# Homo sapiens A8K9L8, cDNA FLJ76964, highly similar to Homo sapiens tropomodulin 2 (neuronal) (TMOD2), mRNA

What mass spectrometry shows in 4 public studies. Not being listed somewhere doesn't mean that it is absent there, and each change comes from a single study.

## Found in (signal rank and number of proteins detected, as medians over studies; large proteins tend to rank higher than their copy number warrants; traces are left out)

craniopharyngioma  #2200 of 5300 (1 study)
neutrophils  #1700 of 2500 (1 study)
coronary artery smooth muscle cells  #2500 of 4000 (1 study)
gingival fibroblasts (Homo sapiens with Human alphaherpesvirus 1)  #3000 of 5200 (1 study)